Membrane protein (Os07g0608300) in Oryza sativa

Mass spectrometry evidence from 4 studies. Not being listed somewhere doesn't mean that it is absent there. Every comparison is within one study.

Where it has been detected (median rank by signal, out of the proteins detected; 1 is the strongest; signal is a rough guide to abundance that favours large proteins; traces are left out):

seed; rank 1500 of 6000 (1 study)
shoot (Oryza sativa with Rhizoctonia solani); rank 2800 of 4300 (1 study)
shoot; rank 2800 of 4300 (1 study)
leaf; rank 3800 of 7500 (3 studies, 1900 to 4000)